RNA polymerase sigma-H factor (algU) in Pseudomonas aeruginosa

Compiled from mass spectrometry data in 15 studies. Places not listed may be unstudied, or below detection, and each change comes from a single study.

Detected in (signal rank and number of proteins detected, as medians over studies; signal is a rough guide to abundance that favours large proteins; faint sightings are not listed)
cultured cells (Pseudomonas aeruginosa with Pseudomonas phage WCHPA-P1)  no. 890 of 3400 (1 study)
cultured cells  no. 810 of 2800 (12 studies, middle half 720 to 1200)
cultured cells (Pseudomonas aeruginosa with Pseudomonas phage phiKZ)  no. 1100 of 3000 (2 studies, 780 to 1300)
intracellular in epithelial cells (Pseudomonas aeruginosa with Homo sapiens)  no. 1800 of 4200 (1 study)

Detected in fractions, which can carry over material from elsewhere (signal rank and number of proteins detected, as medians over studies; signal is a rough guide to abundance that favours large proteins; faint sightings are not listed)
cultured cells, membranes  no. 430 of 3600 (1 study)